# APZ42_030742, Thioredoxin, Daphnia magna

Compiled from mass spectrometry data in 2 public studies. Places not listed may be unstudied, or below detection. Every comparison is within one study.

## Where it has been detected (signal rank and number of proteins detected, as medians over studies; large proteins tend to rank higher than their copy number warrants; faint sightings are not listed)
* gut — #160 of 5000 (1 study)
* whole organism — #220 of 2300 (1 study)
* whole body — #350 of 4400 (1 study)